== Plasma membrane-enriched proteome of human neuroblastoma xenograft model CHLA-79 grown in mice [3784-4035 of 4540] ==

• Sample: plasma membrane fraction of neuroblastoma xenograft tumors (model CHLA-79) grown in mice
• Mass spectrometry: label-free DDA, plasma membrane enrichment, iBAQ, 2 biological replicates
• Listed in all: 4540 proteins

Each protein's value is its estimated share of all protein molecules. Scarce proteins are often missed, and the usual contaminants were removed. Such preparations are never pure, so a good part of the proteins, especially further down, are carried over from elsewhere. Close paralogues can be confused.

3784. GFM1, Elongation factor G, mitochondrial [3.1 ppm]
3785. HMBS, Porphobilinogen deaminase [3.1 ppm]
3786. PLXND1, Plexin-D1 [3.1 ppm]
3787. B4GALT1, Beta-1,4-galactosyltransferase 1 [3.1 ppm]
3788. VPS53, Vacuolar protein sorting-associated protein 53 homolog [3.1 ppm]
3789. INPPL1, Phosphatidylinositol 3,4,5-trisphosphate 5-phosphatase 2 [3.1 ppm]
3790. PLEKHA5, Pleckstrin homology domain-containing family A member 5 [3.1 ppm]
3791. INTS7, Integrator complex subunit 7 [3.1 ppm]
3792. COG5, Conserved oligomeric Golgi complex subunit 5 [3.1 ppm]
3793. GNAI1, Guanine nucleotide-binding protein G(i) subunit alpha-1 [3.1 ppm]
3794. CLIP3, CAP-Gly domain-containing linker protein 3 [3.1 ppm]
3795. JAKMIP2, Janus kinase and microtubule-interacting protein 2 [3.1 ppm]
3796. SLC35E2B/SLC35E2A, Solute carrier family 35 member E2B [3.1 ppm]
3797. PMPCB, Mitochondrial-processing peptidase subunit beta [3.1 ppm]
3798. NAGLU, Alpha-N-acetylglucosaminidase [3.1 ppm]
3799. SCARB1, Scavenger receptor class B member 1 [3.1 ppm]
3800. CHML, Rab proteins geranylgeranyltransferase component A 2 [3 ppm]
3801. PRPS2, Ribose-phosphate pyrophosphokinase 2 [3 ppm]
3802. GTF2E2, Transcription initiation factor IIE subunit beta [3 ppm]
3803. NOP9, Nucleolar protein 9 [3 ppm]
3804. SUMF1, Formylglycine-generating enzyme [3 ppm]
3805. MDN1, Midasin [3 ppm]
3806. ITGB1BP1, Integrin beta-1-binding protein 1 [3 ppm]
3807. DMTN, Dematin [3 ppm]
3808. NEU1, Sialidase-1 [3 ppm]
3809. FBP1, Fructose-1,6-bisphosphatase 1 [3 ppm]
3810. MRPS7, Small ribosomal subunit protein uS7m [3 ppm]
3811. HAX1, HCLS1-associated protein X-1 [3 ppm]
3812. RASA1, Ras GTPase-activating protein 1 [3 ppm]
3813. PLCB4, 1-phosphatidylinositol 4,5-bisphosphate phosphodiesterase beta-4 [3 ppm]
3814. CRCP, DNA-directed RNA polymerase III subunit RPC9 [3 ppm]
3815. TBL3, Transducin beta-like protein 3 [3 ppm]
3816. PPP1R12A, Protein phosphatase 1 regulatory subunit 12A [3 ppm]
3817. KLHL42, Kelch-like protein 42 [3 ppm]
3818. IPO13, Importin-13 [3 ppm]
3819. INTS8, Integrator complex subunit 8 [3 ppm]
3820. DDX20, Probable ATP-dependent RNA helicase DDX20 [3 ppm]
3821. PPP1R16A, Protein phosphatase 1 regulatory subunit 16A [3 ppm]
3822. ACO1, Cytoplasmic aconitate hydratase [3 ppm]
3823. OSTM1, Osteopetrosis-associated transmembrane protein 1 [2.9 ppm]
3824. THOC2, THO complex subunit 2 [2.9 ppm]
3825. POGZ, Pogo transposable element with ZNF domain [2.9 ppm]
3826. MOCS3, Adenylyltransferase and sulfurtransferase MOCS3 [2.9 ppm]
3827. NLGN2, Neuroligin-2 [2.9 ppm]
3828. SYNJ1, Synaptojanin-1 [2.9 ppm]
3829. CHMP7, Charged multivesicular body protein 7 [2.9 ppm]
3830. TRMT61A, tRNA (adenine(58)-N(1))-methyltransferase catalytic subunit TRMT61A [2.9 ppm]
3831. HMOX1, Heme oxygenase 1 [2.9 ppm]
3832. AGPAT5, 1-acyl-sn-glycerol-3-phosphate acyltransferase epsilon [2.9 ppm]
3833. FZD3, Frizzled-3 [2.9 ppm]
3834. SCO2, Protein SCO2 homolog, mitochondrial [2.9 ppm]
3835. SAP30BP, SAP30-binding protein [2.9 ppm]
3836. ST6GALNAC5, Alpha-N-acetylgalactosaminide alpha-2,6-sialyltransferase 5 [2.9 ppm]
3837. ABCD1, ATP-binding cassette sub-family D member 1 [2.9 ppm]
3838. SGCB, Beta-sarcoglycan [2.9 ppm]
3839. KNTC1, Kinetochore-associated protein 1 [2.9 ppm]
3840. PCK2, Phosphoenolpyruvate carboxykinase [GTP], mitochondrial [2.8 ppm]
3841. RNF31, E3 ubiquitin-protein ligase RNF31 [2.8 ppm]
3842. MPHOSPH8, M-phase phosphoprotein 8 [2.8 ppm]
3843. KIF23, Kinesin-like protein KIF23 [2.8 ppm]
3844. KCTD2, BTB/POZ domain-containing protein KCTD2 [2.8 ppm]
3845. RMDN3, Regulator of microtubule dynamics protein 3 [2.8 ppm]
3846. RBM25, RNA-binding protein 25 [2.8 ppm]
3847. ECSIT, Evolutionarily conserved signaling intermediate in Toll pathway, mitochondrial [2.8 ppm]
3848. TBPL1, TATA box-binding protein-like 1 [2.8 ppm]
3849. POMT2, Protein O-mannosyl-transferase 2 [2.8 ppm]
3850. ETFDH, Electron transfer flavoprotein-ubiquinone oxidoreductase, mitochondrial [2.8 ppm]
3851. HDGFL2, Hepatoma-derived growth factor-related protein 2 [2.8 ppm]
3852. SCP2, Sterol carrier protein 2 [2.8 ppm]
3853. CSTF3, Cleavage stimulation factor subunit 3 [2.8 ppm]
3854. PPIP5K2, Inositol hexakisphosphate and diphosphoinositol-pentakisphosphate kinase 2 [2.8 ppm]
3855. PTPN12, Tyrosine-protein phosphatase non-receptor type 12 [2.8 ppm]
3856. NCAPH, Condensin complex subunit 2 [2.8 ppm]
3857. XPO7, Exportin-7 [2.8 ppm]
3858. CHCHD4, Mitochondrial intermembrane space import and assembly protein 40 [2.8 ppm]
3859. EPS15, Epidermal growth factor receptor substrate 15 [2.8 ppm]
3860. DDX23, Probable ATP-dependent RNA helicase DDX23 [2.8 ppm]
3861. TNC, Tenascin [2.8 ppm]
3862. HSPA2, Heat shock-related 70 kDa protein 2 [2.8 ppm]
3863. PAK1IP1, p21-activated protein kinase-interacting protein 1 [2.7 ppm]
3864. SLC25A46, Mitochondrial outer membrane protein SLC25A46 [2.7 ppm]
3865. RIPOR1, Rho family-interacting cell polarization regulator 1 [2.7 ppm]
3866. DPH2, 2-(3-amino-3-carboxypropyl)histidine synthase subunit 2 [2.7 ppm]
3867. ACSL6, Long-chain-fatty-acid--CoA ligase 6 [2.7 ppm]
3868. ABCC10, ATP-binding cassette sub-family C member 10 [2.7 ppm]
3869. ANKFY1, Rabankyrin-5 [2.7 ppm]
3870. FMNL3, Formin-like protein 3 [2.7 ppm]
3871. PTPRN2, Receptor-type tyrosine-protein phosphatase N2 [2.7 ppm]
3872. GPR158, Metabotropic glycine receptor [2.7 ppm]
3873. GBA2, Non-lysosomal glucosylceramidase [2.7 ppm]
3874. ITCH, E3 ubiquitin-protein ligase Itchy homolog [2.7 ppm]
3875. ABCF3, ATP-binding cassette sub-family F member 3 [2.7 ppm]
3876. PXN, Paxillin [2.7 ppm]
3877. CPT1C, Palmitoyl thioesterase CPT1C [2.7 ppm]
3878. CRNKL1, Crooked neck-like protein 1 [2.7 ppm]
3879. RNMT, mRNA cap guanine-N(7) methyltransferase [2.7 ppm]
3880. ASCC3, Activating signal cointegrator 1 complex subunit 3 [2.7 ppm]
3881. UBE4B, Ubiquitin conjugation factor E4 B [2.7 ppm]
3882. EPHA7, Ephrin type-A receptor 7 [2.7 ppm]
3883. GIGYF2, GRB10-interacting GYF protein 2 [2.7 ppm]
3884. IRF2BPL, Probable E3 ubiquitin-protein ligase IRF2BPL [2.7 ppm]
3885. PCLO, Protein piccolo [2.7 ppm]
3886. LSM14A, Protein LSM14 homolog A [2.7 ppm]
3887. CERT1, Ceramide transfer protein [2.7 ppm]
3888. PDXDC1, Pyridoxal-dependent decarboxylase domain-containing protein 1 [2.7 ppm]
3889. WDR26, WD repeat-containing protein 26 [2.7 ppm]
3890. SLC19A2, Thiamine transporter 1 [2.7 ppm]
3891. NT5C2, Cytosolic purine 5'-nucleotidase [2.7 ppm]
3892. ANKRD28, Serine/threonine-protein phosphatase 6 regulatory ankyrin repeat subunit A [2.6 ppm]
3893. SRPK1, SRSF protein kinase 1 [2.6 ppm]
3894. GATAD2B, Transcriptional repressor p66-beta [2.6 ppm]
3895. DGCR2, Integral membrane protein DGCR2/IDD [2.6 ppm]
3896. KIFAP3, Kinesin-associated protein 3 [2.6 ppm]
3897. TERF2IP, Telomeric repeat-binding factor 2-interacting protein 1 [2.6 ppm]
3898. CSTF2, Cleavage stimulation factor subunit 2 [2.6 ppm]
3899. MRPS18A, Large ribosomal subunit protein mL66 [2.6 ppm]
3900. PTPMT1, Phosphatidylglycerophosphatase and protein-tyrosine phosphatase 1 [2.6 ppm]
3901. MTMR9, Myotubularin-related protein 9 [2.6 ppm]
3902. LEMD3, Inner nuclear membrane protein Man1 [2.6 ppm]
3903. ITGA7, Integrin alpha-7 [2.6 ppm]
3904. INPP4A, Inositol polyphosphate-4-phosphatase type I A [2.6 ppm]
3905. CYP2U1, Cytochrome P450 2U1 [2.6 ppm]
3906. GPAA1, GPI-anchor transamidase component GPAA1 [2.5 ppm]
3907. GRSF1, G-rich sequence factor 1 [2.5 ppm]
3908. NUDCD3, NudC domain-containing protein 3 [2.5 ppm]
3909. TTC39C, Tetratricopeptide repeat protein 39C [2.5 ppm]
3910. ABCB8, Mitochondrial potassium channel ATP-binding subunit [2.5 ppm]
3911. SLC4A2, Anion exchange protein 2 [2.5 ppm]
3912. PIK3C3, Phosphatidylinositol 3-kinase catalytic subunit type 3 [2.5 ppm]
3913. PTBP3, Polypyrimidine tract-binding protein 3 [2.5 ppm]
3914. WDR46, WD repeat-containing protein 46 [2.5 ppm]
3915. ABRAXAS2, BRISC complex subunit Abraxas 2 [2.5 ppm]
3916. TRIM33, E3 ubiquitin-protein ligase TRIM33 [2.5 ppm]
3917. DHX36, ATP-dependent DNA/RNA helicase DHX36 [2.5 ppm]
3918. STAT2, Signal transducer and activator of transcription 2 [2.5 ppm]
3919. PLEKHA7, Pleckstrin homology domain-containing family A member 7 [2.5 ppm]
3920. MVP, Major vault protein [2.5 ppm]
3921. PCID2, PCI domain-containing protein 2 [2.5 ppm]
3922. DNAJC2, DnaJ homolog subfamily C member 2 [2.4 ppm]
3923. EXOSC1, Exosome complex component CSL4 [2.4 ppm]
3924. CDC42BPB, Serine/threonine-protein kinase MRCK beta [2.4 ppm]
3925. TK1, Thymidine kinase, cytosolic [2.4 ppm]
3926. SLCO3A1, Solute carrier organic anion transporter family member 3A1 [2.4 ppm]
3927. BRK1, Protein BRICK1 [2.4 ppm]
3928. KCNH1, Voltage-gated delayed rectifier potassium channel KCNH1 [2.4 ppm]
3929. SCYL3, Protein-associating with the carboxyl-terminal domain of ezrin [2.4 ppm]
3930. THOC6, THO complex subunit 6 [2.4 ppm]
3931. CNOT2, CCR4-NOT transcription complex subunit 2 [2.4 ppm]
3932. MED23, Mediator of RNA polymerase II transcription subunit 23 [2.4 ppm]
3933. SENP3, Sentrin-specific protease 3 [2.4 ppm]
3934. VPS50, Syndetin [2.4 ppm]
3935. MCUR1, Mitochondrial calcium uniporter regulator 1 [2.4 ppm]
3936. MRC1, Macrophage mannose receptor 1 [2.4 ppm]
3937. CAMK1D, Calcium/calmodulin-dependent protein kinase type 1D [2.4 ppm]
3938. GTSF1, Gametocyte-specific factor 1 [2.4 ppm]
3939. DCBLD2, Discoidin, CUB and LCCL domain-containing protein 2 [2.4 ppm]
3940. MTMR6, Phosphatidylinositol-3,5-bisphosphate 3-phosphatase MTMR6 [2.4 ppm]
3941. ADNP, Activity-dependent neuroprotector homeobox protein [2.4 ppm]
3942. TRIM14, Tripartite motif-containing protein 14 [2.4 ppm]
3943. POLR3E, DNA-directed RNA polymerase III subunit RPC5 [2.4 ppm]
3944. ERC2, ERC protein 2 [2.4 ppm]
3945. POLA1, DNA polymerase alpha catalytic subunit [2.3 ppm]
3946. IQGAP3, Ras GTPase-activating-like protein IQGAP3 [2.3 ppm]
3947. TRRAP, Transformation/transcription domain-associated protein [2.3 ppm]
3948. TRAPPC6B, Trafficking protein particle complex subunit 6B [2.3 ppm]
3949. SLC26A11, Sodium-independent sulfate anion transporter [2.3 ppm]
3950. ENSA, Alpha-endosulfine [2.3 ppm]
3951. ARIH1, E3 ubiquitin-protein ligase ARIH1 [2.3 ppm]
3952. DNTTIP2, Deoxynucleotidyltransferase terminal-interacting protein 2 [2.3 ppm]
3953. LRRFIP2, Leucine-rich repeat flightless-interacting protein 2 [2.3 ppm]
3954. PABPC4, Polyadenylate-binding protein 4 [2.3 ppm]
3955. STIM2, Stromal interaction molecule 2 [2.3 ppm]
3956. DKC1, H/ACA ribonucleoprotein complex subunit DKC1 [2.3 ppm]
3957. TES, Testin [2.3 ppm]
3958. ATXN2L, Ataxin-2-like protein [2.3 ppm]
3959. SLK, STE20-like serine/threonine-protein kinase [2.3 ppm]
3960. ITGA11, Integrin alpha-11 [2.3 ppm]
3961. MEGF9, Multiple epidermal growth factor-like domains protein 9 [2.3 ppm]
3962. TTC28, Tetratricopeptide repeat protein 28 [2.3 ppm]
3963. RNF123, E3 ubiquitin-protein ligase RNF123 [2.3 ppm]
3964. CARMIL2, Capping protein, Arp2/3 and myosin-I linker protein 2 [2.3 ppm]
3965. CSPG4, Chondroitin sulfate proteoglycan 4 [2.3 ppm]
3966. AKAP1, A-kinase anchor protein 1, mitochondrial [2.3 ppm]
3967. NUDT12, NAD-capped RNA hydrolase NUDT12 [2.3 ppm]
3968. SVOP, Synaptic vesicle 2-related protein [2.3 ppm]
3969. P2RX3, P2X purinoceptor 3 [2.2 ppm]
3970. GALNT14, Polypeptide N-acetylgalactosaminyltransferase 14 [2.2 ppm]
3971. RNF139, E3 ubiquitin-protein ligase RNF139 [2.2 ppm]
3972. FMR1, Fragile X messenger ribonucleoprotein 1 [2.2 ppm]
3973. HERPUD2, Homocysteine-responsive endoplasmic reticulum-resident ubiquitin-like domain member 2 protein [2.2 ppm]
3974. ETFA, Electron transfer flavoprotein subunit alpha, mitochondrial [2.2 ppm]
3975. DNAAF5, Dynein axonemal assembly factor 5 [2.2 ppm]
3976. ERCC4, DNA repair endonuclease XPF [2.2 ppm]
3977. ATP13A2, Polyamine-transporting ATPase 13A2 [2.2 ppm]
3978. SLC9B2, Sodium/hydrogen exchanger 9B2 [2.2 ppm]
3979. LGMN, Legumain [2.2 ppm]
3980. LARP1, La-related protein 1 [2.2 ppm]
3981. SIRPA, Tyrosine-protein phosphatase non-receptor type substrate 1 [2.2 ppm]
3982. AFTPH, Aftiphilin [2.2 ppm]
3983. RSBN1, Lysine-specific demethylase 9 [2.2 ppm]
3984. ORC2, Origin recognition complex subunit 2 [2.2 ppm]
3985. GPR180, Integral membrane protein GPR180 [2.2 ppm]
3986. FLAD1, FAD synthase [2.2 ppm]
3987. WRNIP1, ATPase WRNIP1 [2.2 ppm]
3988. HTT, Huntingtin [2.2 ppm]
3989. GAK, Cyclin-G-associated kinase [2.2 ppm]
3990. PALS2, Protein PALS2 [2.2 ppm]
3991. C5orf22, UPF0489 protein C5orf22 [2.2 ppm]
3992. CALD1, Caldesmon [2.2 ppm]
3993. DAGLA, Diacylglycerol lipase-alpha [2.2 ppm]
3994. OLFML3, Olfactomedin-like protein 3 [2.1 ppm]
3995. COL1A1, Collagen alpha-1(I) chain [2.1 ppm]
3996. SUPT7L, STAGA complex 65 subunit gamma [2.1 ppm]
3997. LPAR2, Lysophosphatidic acid receptor 2 [2.1 ppm]
3998. NUDT1, Oxidized purine nucleoside triphosphate hydrolase [2.1 ppm]
3999. P4HTM, Transmembrane prolyl 4-hydroxylase [2.1 ppm]
4000. NLE1, Notchless protein homolog 1 [2.1 ppm]
4001. SF3A2, Splicing factor 3A subunit 2 [2.1 ppm]
4002. MCF2L, Guanine nucleotide exchange factor DBS [2.1 ppm]
4003. ARRB1, Beta-arrestin-1 [2.1 ppm]
4004. KIT, Mast/stem cell growth factor receptor Kit [2.1 ppm]
4005. SCAP, Sterol regulatory element-binding protein cleavage-activating protein [2.1 ppm]
4006. VEGFA, Vascular endothelial growth factor A, long form [2.1 ppm]
4007. SKIC3, Superkiller complex protein 3 [2.1 ppm]
4008. ARSF, Arylsulfatase F [2.1 ppm]
4009. ASNS, Asparagine synthetase [glutamine-hydrolyzing] [2.1 ppm]
4010. ETNK1, Ethanolamine kinase 1 [2.1 ppm]
4011. MKLN1, Muskelin [2.1 ppm]
4012. DDX52, Probable ATP-dependent RNA helicase DDX52 [2.1 ppm]
4013. C6orf89, Bombesin receptor-activated protein C6orf89 [2.1 ppm]
4014. DOP1B, Protein DOP1B [2.1 ppm]
4015. SUPT5H, Transcription elongation factor SPT5 [2.1 ppm]
4016. ARMC8, Armadillo repeat-containing protein 8 [2 ppm]
4017. JAGN1, Protein jagunal homolog 1 [2 ppm]
4018. LZTS2, Leucine zipper putative tumor suppressor 2 [2 ppm]
4019. MEGF8, Multiple epidermal growth factor-like domains protein 8 [2 ppm]
4020. SLIT1, Slit homolog 1 protein [2 ppm]
4021. GMIP, GEM-interacting protein [2 ppm]
4022. MTCL1, Microtubule cross-linking factor 1 [2 ppm]
4023. DDX46, Probable ATP-dependent RNA helicase DDX46 [2 ppm]
4024. ITGB2, Integrin beta-2 [2 ppm]
4025. PPA2, Inorganic pyrophosphatase 2, mitochondrial [2 ppm]
4026. GUK1, Guanylate kinase [2 ppm]
4027. CMAS, N-acylneuraminate cytidylyltransferase [2 ppm]
4028. TBP/TBPL2, TATA-box-binding protein [2 ppm]
4029. USP20, Ubiquitin carboxyl-terminal hydrolase 20 [2 ppm]
4030. RAPH1, Ras-associated and pleckstrin homology domains-containing protein 1 [2 ppm]
4031. CDC16, Cell division cycle protein 16 homolog [2 ppm]
4032. AQR, RNA helicase aquarius [2 ppm]
4033. SLTM, SAFB-like transcription modulator [2 ppm]
4034. ACAP2, Arf-GAP with coiled-coil, ANK repeat and PH domain-containing protein 2 [2 ppm]
4035. OXCT1, Succinyl-CoA:3-ketoacid coenzyme A transferase 1, mitochondrial [2 ppm]